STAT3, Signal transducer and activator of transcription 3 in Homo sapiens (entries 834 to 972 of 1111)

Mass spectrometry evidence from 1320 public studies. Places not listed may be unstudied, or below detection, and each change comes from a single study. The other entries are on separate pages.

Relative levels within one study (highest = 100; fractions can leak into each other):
PANC-1 cells 100, PANC-1 and stellate cell co-culture 75, pancreatic stellate cells 8
SK-OV-3 cells 100, JHOC-5 cells 89, IGROV1 cells 77, KURAMOCHI cells 62, down to ES-2 cells 21
fractions of neural stem cells: cytosol 100, whole 99, nucleus 48
MOLM-16 cells 100, K562 cells 38, NOMO-1 cells 32
fractions of HEK293T cells: whole 100, microsomes 75, REEP5-positive ER membrane vesicles 54
fractions of aorta: whole extract 100, anion exchange late peak 67, heparin cation exchange peak 39
fractions of MDA-MB-231 cells: blebbisomes 100, small extracellular vesicles 95, motile vesicles 84, large extracellular vesicles 36

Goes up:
human 143B osteosarcoma cells | ZDHHC9 knockdown vs control shRNA | 1.6x (n=3)
human 1BR3-hTERT immortalized fibroblasts | 6 Gy irradiation (48 h) vs untreated, in PBRM1 knockout cells | 1.4x (n=2)
human A431 epidermoid carcinoma cells | gefitinib (48 h) vs untreated, both with control siRNA | 1.5x (n=3)
human A549 lung carcinoma cells (lysate) | actinomycin D + nutlin-3a vs untreated | 7.2x (n=3)
human A549 cells | NS1 G184R vs NS1 G184 virus (F103/M106 background) | 2x (n=6)
human A549 cells | NS1 G184R vs NS1 G184 virus (dsRNA-binding mutant, F103/M106 background) | 1.9x (n=6)
human A549 lung adenocarcinoma cells | bleomycin (60 ug/mL, 72 h) vs DMSO control | 1.7x (n=5)
human A549 lung epithelial cells carrying an ISG15-promoter Renilla reporter (AIR cells) | IFN-beta deltaS13 10x vs mock | 1.5x (n=3)
human stem cell-derived lung alveolar type II epithelial cells | nsp15 H235A EndoU mutant vs wild-type SARS-CoV-2 (72 h) | 1.7x (n=3)
human stem cell-derived lung alveolar type II epithelial cells | nsp15 K290A EndoU mutant vs wild-type SARS-CoV-2 (72 h) | 2.1x (n=3)
ascending colon biopsies from pediatric patients | Crohn's disease affected area vs control | 2.6x (n=32)
human ASC/TERT1 adipose-derived mesenchymal stem cells carrying an empty vector | osteogenic induction for 14 days vs growth medium (day 0), mock control cells | 1.6x (n=3)
human ASC/TERT1 adipose-derived mesenchymal stem cells carrying a control shRNA vector | osteogenic induction for 14 days vs growth medium (day 0), control shRNA cells | 1.8x (n=3)
immortalized fetal human astrocytes (SV40) | interferon-gamma vs untreated | 1.8x (n=3)
primary B cells isolated from human peripheral blood and cultured | EBV infection (4 days) vs uninfected | 1.3x (n=3)
primary B cells isolated from human peripheral blood and cultured | EBV infection (7 days) vs uninfected | 1.4x (n=3)
primary B cells isolated from human peripheral blood and cultured | EBV infection (14 days) vs uninfected | 1.5x (n=3)
primary B cells isolated from human peripheral blood and cultured | EBV infection (28 days) vs uninfected | 1.4x (n=3)
sorted CD14++CD16- classical blood monocytes of adults | ARDS vs healthy control | 2x (n=4)
cultured human brain endothelial cells | interferon gamma vs untreated | 1.6x (n=3)
human BT-549 breast cancer cells vs human MCF-10A breast epithelial cells | BT-549 triple-negative breast cancer cells vs non-tumorigenic MCF-10A cells | 3x (n=9)
human Caco-2 cells | TNFa-mix vs untreated | 2.5x (n=6)
human Calu-3 cells | SARS-CoV-2 infection (24 h) vs mock | 1.7x (n=3)
primary chronic lymphocytic leukemia B cells from peripheral blood of patients, cultured ex vivo | 24 h after BCR stimulation vs before stimulation | 1.5x (n=6)
primary chronic lymphocytic leukemia B cells from peripheral blood of patients, cultured ex vivo | 48 h after BCR stimulation vs before stimulation | 6.2x (n=6)
primary chronic lymphocytic leukemia B cells from peripheral blood of patients, cultured ex vivo | 96 h after BCR stimulation vs before stimulation | 4.8x (n=6)
colorectal cancer patient-derived organoid cells expanded in culture | interferon gamma (600 ng/ml, 48 h) vs DMSO vehicle control | 1.9x (n=3)
adipocytes differentiated in culture from stromal vascular fraction cells of human subcutaneous adipose tissue | rosiglitazone vs solvent control | 1.9x (n=7)
pan-cytokeratin-positive keratinocytes laser-microdissected from FFPE skin biopsies of people | toxic epidermal necrolysis vs healthy skin | 2.2x (n=5)
esophageal epithelial biopsies from adults | eosinophilic esophagitis vs healthy control | 1.7x (n=10)
human HAP1 cells | USP18 knockout vs wild type, both treated with IFN | 1.6x (n=3)
human HAP1 cells | IFNα2a vs untreated, in USP18 knockout | 1.7x (n=3)
human HAP1 wild-type cells | IFNγ vs untreated | 1.7x (n=3)
human HCC827 lung adenocarcinoma cells | gefitinib-resistant HCC827/GR vs parental HCC827 | 2.2x (n=3)
crude chromatin fraction of human HEK293 cells | heat shock vs control | 3.2x (n=3)
crude chromatin fraction of human HEK293 cells | heat shock followed by recovery vs control | 3.3x (n=3)
human HEK293T cells | chronic heat stress 39 °C for 4 days vs 37 °C, Hsp90α knockout | 1.5x (n=3)
human HEK293T cells | MG132 vs DMSO in cysteine-free medium | 1.8x (n=4)
human hTERT RPE-1 retinal pigment epithelial cells | ionizing radiation-induced senescence vs proliferating cells | 1.7x (n=4)
human Huh7.5 hepatoma cells transduced with lentivirus | dengue virus 2 infection vs mock, in empty-vector control cells | 1.7x (n=5)
human iPSC-derived NGN2-induced glial-free excitatory neurons (igNeurons) differentiated from iPSCs | day 40 neurons vs undifferentiated iPSCs | 1.7x (n=3)
laser-microdissected inner epidermis (excluding stratum corneum) of human skin biopsies | lesional vs non-lesional skin of psoriasis patients | 1.8x (n=8)
laser-microdissected inner epidermis (excluding stratum corneum) of human skin biopsies | lesional psoriasis skin vs healthy control skin | 2.1x (n=8)
human iPSC-derived cardiomyocytes | day 60 vs day 5 of maturation, wild type | 5x (n=3)
human iPSC-derived cardiomyocytes | day 60 vs day 5 of maturation, cTnC D65A mutant | 6.9x (n=3)
human iPSC-derived endothelial cells vs human induced pluripotent stem cells | iPSC-derived endothelial cells (day 21) vs undifferentiated iPSCs | 2x (n=3)
macrophages differentiated from human induced pluripotent stem cells | IFNγ plus LPS (48 h) vs untreated | 1.8x (n=3)
macrophages differentiated from human induced pluripotent stem cells | IFNγ plus LPS vs IL-4 (48 h) | 1.9x (n=3)
human jejunal enteroids derived from adult stem cells | basal-out suspension culture vs Matrigel culture, both in differentiation medium for 6 days | 1.7x (n=4)
human jejunal enteroids derived from adult stem cells | apical-out suspension culture vs Matrigel culture, both in differentiation medium for 6 days | 3.4x (n=4)
human JeKo-1 mantle cell lymphoma cells with CRISPR activation | CTL019 CAR-T cells (3 days) vs no CAR-T cells, non-targeting control | 2x (n=3)
human Jurkat T cells | activation for 18 h vs unstimulated | 1.5x (n=3)
kidney organoids differentiated from human induced pluripotent stem cells | day 34 vs day 22 of differentiation | 2.6x (n=3)
immortalized human KM155C25 skeletal muscle satellite cells | differentiation day 2 (48 h) vs proliferating myoblasts (day -1) | 1.3x (n=3)
immortalized human KM155C25 skeletal muscle satellite cells | differentiation day 3 (72 h) vs proliferating myoblasts (day -1) | 1.6x (n=3)
immortalized human KM155C25 skeletal muscle satellite cells | differentiation day 4 (96 h) vs proliferating myoblasts (day -1) | 1.8x (n=3)
human LNCaP prostate cancer cells grown as 3D organoids in matrix | apalutamide-resistant vs parental | 2.2x (n=4)
human LNCaP cells grown in charcoal-stripped serum medium | 10 nM R1881 vs ethanol vehicle | 1.6x (n=3)
airway cells laser-microdissected from human lung tissue sections | fibrotic uninvolved airways vs non-fibrotic control airways | 1.7x (n=6)
human MCF7 breast cancer cells | tamoxifen-resistant (TAMR) cells with 4-hydroxytamoxifen vs parental cells in normal medium | 1.7x (n=3)
primary human myotubes differentiated in culture from skeletal muscle myoblasts in serum-free medium | IGF1 supplementation vs none, day 8 of differentiation | 1.7x (n=4)
human NCI-H510 small cell lung cancer cells with doxycycline-inducible ONECUT2 | ONECUT2 induction with doxycycline vs uninduced | 2.8x (n=4)
human PANC-1 pancreatic cancer cells | RMC-7977 (168 h) vs DMSO | 1.8x (n=3)
human ReNcell neural stem cells differentiated into neurons | day 8 vs day 0 of neuronal induction, 2D culture | 1.6x (n=2)
human ReNcell neural stem cells differentiated into neurons | day 18 vs day 0 of neuronal induction, 2D culture | 1.4x (n=2)
human ReNcell neural stem cells differentiated into neurons | day 8 vs day 0 of neuronal induction, 3D culture | 1.5x (n=2)
human ReNcell neural stem cells differentiated into neurons | day 18 vs day 0 of neuronal induction, 3D culture | 1.6x (n=2)
human RPE1 cells arrested in G1 with palbociclib | palbociclib 6 days vs 2 days | 1.3x (n=3)
human RPE1 cells arrested in G1 with palbociclib | palbociclib alone (enlarged) vs palbociclib plus Torin1 for 6 days | 1.6x (n=3)
human SEM B-cell acute lymphoblastic leukemia cells carrying an auxin-inducible degron on CTCF | CTCF degradation by IAA (48 h) vs untreated | 1.5x (n=3)
human SH-SY5Y neuroblastoma cells | heterozygous USP7 knockout vs wild type, undifferentiated | 1.5x (n=3)
human SH-SY5Y neuroblastoma cells | FT671 vs DMSO, undifferentiated | 2x (n=3)
human SH-SY5Y neuroblastoma cells | retinoic acid in 10% FBS for 6 days vs undifferentiated | 1.8x (n=3)
human SH-SY5Y neuroblastoma cells | retinoic acid then retinoic acid plus TPA in 10% FBS for 6 days vs undifferentiated | 1.7x (n=3)
human SH-SY5Y neuroblastoma cells | differentiation for 10 days vs undifferentiated, wild type | 2.5x (n=3)
full-thickness skin biopsies from leg wounds of healthy older adults | 2 days after wounding vs 1 day after wounding | 1.3x (n=14)
human SNU-C5 colorectal cancer cells | IFNγ priming vs no priming, both infected with EPEC-0 for 2 h | 1.8x (n=2)
human SNU-C5 colorectal cancer cells | IFNγ priming vs no priming, both infected with EPEC-1 for 2 h | 1.8x (n=2)
sonicate fluid from arthroplasty components removed at revision surgery from people | periprosthetic joint infection vs non-infectious arthroplasty failure | 3.1x (n=24)
laser-microdissected grey matter of temporal cortex from human post-mortem brain | semantic dementia vs non-demented controls | 1.5x (n=22)
PMA-differentiated human THP-1 macrophages | LPS + IFNγ (48 h) vs PBS control | 2x (n=4)
PMA-differentiated human THP-1 macrophages | M1-like polarization (IFN-gamma + LPS) vs M0 macrophages | 2.2x (n=3)
human TOV-112D ovarian cancer cells treated with transfection reagent | tRNALeu(TAA) transfection vs no tRNA, both with 100 nM camptothecin | 1.7x (n=3)
human U-2 OS osteosarcoma cells | CPSF6 knockdown vs non-silencing control, both at 37 °C | 1.7x (n=4)
human U-2 OS osteosarcoma cells | CPSF6 knockdown vs non-silencing control, both at 32 °C | 1.7x (n=4)
human U-2 OS osteosarcoma cells | CPSF6 knockdown vs non-silencing control, both at 39 °C | 1.7x (n=4)
human VCaP prostate cancer cells after 2 days in hormone-deprived medium | 1 nM R1881 for 28 h vs DMSO | 1.9x (n=3)
laser-microdissected formalin-fixed post-mortem human brain tissue | MS chronic inactive lesion vs control white matter | 4x (n=3)

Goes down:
human 22Rv1 prostate cancer cells vs human RWPE-1 benign prostate epithelial cells | 22Rv1 prostate cancer cells vs benign RWPE-1 cells, both in MEM | 3.3x (n=3)
human A375 melanoma cells | riboflavin-deficient vs 1 µM riboflavin medium, 144 h | 1.5x (n=5)
human A375 melanoma cells | CR-1-31-B (10 nM, 36 h) vs DMSO | 1.7x (n=4)
BRAF-inhibitor-resistant human A375R melanoma cells selected with PLX4032 | CR-1-31-B (10 nM, 36 h) vs DMSO | 1.6x (n=4)
human A549 cells | PR8 wild-type influenza A virus infection vs mock | 1.8x (n=6)
human A549 cells | PR8 virus with NS1 F103/M106 infection vs mock | 3.3x (n=6)
human A549 cells | influenza A virus infection (18 h) vs mock | 1.6x (n=3)
brain organoids derived from human induced pluripotent stem cells | prototypic OROV BeAn infection vs mock | 4x (n=3)
brain organoids derived from human induced pluripotent stem cells | novel reassortant OROV infection vs mock | 2.6x (n=3)
human cerebral organoids derived from stem cells | day 25 vs day 0 of differentiation | 1.5x (n=4)
10-week cortical organoids differentiated from human induced pluripotent stem cells vs human induced pluripotent stem cells (UCLiOO017-A-1 line) | cortical organoids (IDMA medium) vs undifferentiated iPSCs | 3x (n=3)
10-week cortical organoids differentiated from human induced pluripotent stem cells vs human induced pluripotent stem cells (UCLiOO017-A-1 line) | cortical organoids (BrainPhys medium) vs undifferentiated iPSCs | 5x (n=3)
CT5-3hTERT cancer-associated fibroblast spheroids | everolimus vs DMSO | 1.6x (n=3)
CT5-3hTERT cancer-associated fibroblast spheroids | omipalisib vs DMSO | 1.5x (n=3)
embryoid bodies differentiated from human hi12 iPSCs vs human hi12 induced pluripotent stem cells | embryoid bodies vs iPSCs | 1.6x (n=3)
embryoid bodies differentiated from human HS980 embryonic stem cells vs human HS980 embryonic stem cells | embryoid body differentiation vs undifferentiated stem cells | 1.4x (n=3)
laser-microdissected epithelial cells from human fallopian tube lesions and high-grade serous carcinoma | STIL vs FOXJ1-negative epithelium | 2x (n=8)
patient-derived GNS166 glioma stem cells cultured as adherent neural stem cell cultures | 5 µM FRB44 vs untreated | 1.7x (n=4)
patient-derived GNS166 glioma stem cells cultured as adherent neural stem cell cultures | 5 µM FRB56 vs untreated | 1.5x (n=4)
human HCT116 colorectal carcinoma cells | auranofin vs untreated control | 1.9x (n=3)
human HEK293 cells | MRPS27 knockout vs wild type | 2.1x (n=4)
human HEK293 cells | MRPS31 knockout vs wild type | 1.7x (n=4)
human HEK293 cells | BI03058451 (1 µM, 24 h) vs DMSO | 2.1x (n=3)
human HEK293 cells | CC-885 (1 µM, 24 h) vs DMSO | 2x (n=3)
human HEK293 wild-type cells | hypoxia (1% O2, 1 week) vs normoxia (21% O2) | 1.8x (n=3)
human hematopoietic stem cells cultured ex vivo | day 11 vs day 7 of culture | 4.6x (n=4)
differentiated human HepaRG liver cells | 5 µM tebufenpyrad vs DMSO control, 24 h | 1.8x (n=3)
differentiated human HepaRG liver cells | 10 µM tebufenpyrad vs DMSO control, 24 h | 2.3x (n=3)
differentiated human HepaRG liver cells | 10 µM tebufenpyrad vs DMSO, 24 h | 2.1x (n=3)
hepatic progenitor cells (day 9 of differentiation) derived from human embryonic stem cells | HNF4A DNA-binding domain deletion vs wild type, at day 9 | quantified only in Day 9 WT (n=4)
hepatic progenitor cells (day 9 of differentiation) derived from human embryonic stem cells | HNF4A SUMO consensus motif mutant (K365R, D367A) vs wild type, at day 9 | quantified only in Day 9 WT (n=4)
immature hepatocytes (day 16 of differentiation) derived from human embryonic stem cells | HNF4A DNA-binding domain deletion vs wild type, at day 16 | 2.1x (n=4)
human HFF-1 foreskin fibroblasts | HCMV infection (72 h) vs mock, in ZAP knockout cells | 1.6x (n=4)
human HMC3 microglial cells | narciclasine (24 h) vs DMSO | 1.7x (n=3)
human HMC3 microglial cells | Torin2 (24 h) vs DMSO | 1.6x (n=3)
H9 human embryonic stem cells differentiating into induced neurons by NGN2 induction | day 2 vs day 0 of neuronal differentiation | 1.4x (n=2)
H9 human embryonic stem cells differentiating into induced neurons by NGN2 induction | day 6 vs day 0 of neuronal differentiation | 1.7x (n=2)
H9 human embryonic stem cells differentiating into induced neurons by NGN2 induction | day 8 vs day 0 of neuronal differentiation | 2x (n=2)
H9 human embryonic stem cells differentiating into induced neurons by NGN2 induction | day 10 vs day 0 of neuronal differentiation | 2.2x (n=2)
H9 human embryonic stem cells differentiating into induced neurons by NGN2 induction | day 12 vs day 0 of neuronal differentiation | 3.1x (n=2)
human iPSC-derived cells carrying doxycycline-inducible NGN2, cultured feeder-free | day 7 of neuronal induction vs undifferentiated iPSCs | 5.5x (n=3)
human iPSC-derived cells carrying doxycycline-inducible NGN2, cultured feeder-free | day 14 of neuronal induction vs undifferentiated iPSCs | 4.4x (n=3)
human induced pluripotent stem cells 201B7 vs human dermal fibroblasts HDF1388 in culture | iPSC 201B7 vs parental dermal fibroblasts | 66x (n=3)
human KOLF2.1J iPSCs differentiated into neurons in culture | day 3 of neuronal differentiation vs undifferentiated iPSCs | 2.8x (n=5)